Title: Polar metabolites in urine of children with asthma in rural Washington (HILIC positive mode)

Urine was collected from Latino children aged 6–12 with poorly controlled asthma living near dairy or crop operations in Yakima Valley, Washington, as part of a randomized trial of portable HEPA air cleaners. Samples were taken at a baseline clinic visit and at home visits before and after the intervention, and the collections are pooled here. Urine was diluted to a common specific gravity and profiled by untargeted liquid chromatography–mass spectrometry to study phthalate exposure, oxidative stress and asthma.

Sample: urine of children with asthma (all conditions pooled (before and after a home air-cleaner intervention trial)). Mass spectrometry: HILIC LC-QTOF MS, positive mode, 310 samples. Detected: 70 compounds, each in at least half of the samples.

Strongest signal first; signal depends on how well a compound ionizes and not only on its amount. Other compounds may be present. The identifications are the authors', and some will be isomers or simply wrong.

{"rank": 1, "compound": "Phenylacetylglutamine"}
{"rank": 2, "compound": "Valine or Methyl 4-aminobutyrate"}
{"rank": 3, "compound": "Carnitine"}
{"rank": 4, "compound": "4-Hydroxy-4-(3-pyridyl)butanoic acid"}
{"rank": 5, "compound": "Tryptophan"}
{"rank": 6, "compound": "beta-Alanine methyl ester"}
{"rank": 7, "compound": "Hippuric acid"}
{"rank": 8, "compound": "Dimethylglycine"}
{"rank": 9, "compound": "GABA"}
{"rank": 10, "compound": "Kynurenic acid"}
{"rank": 11, "compound": "Betaine"}
{"rank": 12, "compound": "Hypoxanthine"}
{"rank": 13, "compound": "Leucine"}
{"rank": 14, "compound": "Isoleucine"}
{"rank": 15, "compound": "N-Acetylneuraminic acid"}
{"rank": 16, "compound": "Uric acid"}
{"rank": 17, "compound": "7-Methylguanine"}
{"rank": 18, "compound": "4-Acetamidobutanoic acid"}
{"rank": 19, "compound": "Glutamic acid"}
{"rank": 20, "compound": "Proline"}
{"rank": 21, "compound": "Pyroglutamic acid"}
{"rank": 22, "compound": "Phenylalanine"}
{"rank": 23, "compound": "Pantothenic acid"}
{"rank": 24, "compound": "Octopamine"}
{"rank": 25, "compound": "3-Ureidopropionic acid"}
{"rank": 26, "compound": "Theobromine or Theophylline or Paraxanthine"}
{"rank": 27, "compound": "Creatinine"}
{"rank": 28, "compound": "Xanthurenic acid"}
{"rank": 29, "compound": "Xanthosine"}
{"rank": 30, "compound": "N-Acetylasparagine"}
{"rank": 31, "compound": "Xanthine"}
{"rank": 32, "compound": "Kynurenine"}
{"rank": 33, "compound": "Inosine"}
{"rank": 34, "compound": "Citrulline"}
{"rank": 35, "compound": "N-Acetylglutamic acid"}
{"rank": 36, "compound": "Biopterin"}
{"rank": 37, "compound": "N-Acetylaspartic acid"}
{"rank": 38, "compound": "Glycochenodeoxycholic acid"}
{"rank": 39, "compound": "Riboflavin"}
{"rank": 40, "compound": "3-Nitrotyrosine"}
{"rank": 41, "compound": "1-Methyluric acid"}
{"rank": 42, "compound": "Allantoin"}
{"rank": 43, "compound": "Serine"}
{"rank": 44, "compound": "Allothreonine or Threonine"}
{"rank": 45, "compound": "Tyrosine"}
{"rank": 46, "compound": "N-Acetylmannosamine"}
{"rank": 47, "compound": "Aminoadipic acid"}
{"rank": 48, "compound": "3-Amino-4-hydroxybenzoic acid"}
{"rank": 49, "compound": "2-Aminoisobutyric acid"}
{"rank": 50, "compound": "cis-4-Hydroxyproline"}
{"rank": 51, "compound": "Adenosine 2',3'-cyclic phosphate"}
{"rank": 52, "compound": "1-Aminocyclopropanecarboxylic acid"}
{"rank": 53, "compound": "Trehalose"}
{"rank": 54, "compound": "Arginine"}
{"rank": 55, "compound": "N-Acetyltryptophan"}
{"rank": 56, "compound": "Alanine"}
{"rank": 57, "compound": "3-Hydroxyanthranilic acid"}
{"rank": 58, "compound": "Sepiapterin"}
{"rank": 59, "compound": "Phosphoethanolamine"}
{"rank": 60, "compound": "cGMP"}
{"rank": 61, "compound": "3-Hydroxybenzaldehyde"}
{"rank": 62, "compound": "N-Methylglutamic acid"}
{"rank": 63, "compound": "Methyl picolinate"}
{"rank": 64, "compound": "N-Acetylcysteine"}
{"rank": 65, "compound": "1-Methyladenosine"}
{"rank": 66, "compound": "Asparagine"}
{"rank": 67, "compound": "Glucuronolactone"}
{"rank": 68, "compound": "2-Hydroxypyridine"}
{"rank": 69, "compound": "Indole-3-acetic acid"}
{"rank": 70, "compound": "Galacturonic acid"}

Phenylacetylglutamine, a conjugate formed from gut-microbial breakdown of phenylalanine, leads the list, followed by amino acids, carnitine and several tryptophan–kynurenine pathway products such as kynurenic and xanthurenic acid. Because signal intensity depends strongly on how well each compound ionizes, ranks do not reflect true concentrations; creatinine, normally one of the most concentrated urinary solutes, sits well down the list. Dietary purines such as the methylxanthines and 1-methyluric acid are also detected.